**A0A3B6C3X9, V-type proton ATPase subunit H, Triticum aestivum**

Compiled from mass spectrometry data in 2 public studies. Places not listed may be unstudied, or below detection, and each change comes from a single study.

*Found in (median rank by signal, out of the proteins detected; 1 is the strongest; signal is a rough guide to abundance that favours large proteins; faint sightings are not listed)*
- leaf  rank 520 of 4100 (1 study)
- root  rank 2300 of 6100 (1 study)

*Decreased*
- drought (20% PEG-6000, 8 days) vs control — leaves of hydroponically grown wheat seedlings (cultivar Leningradskaya 6) — 1.8-fold (n=3)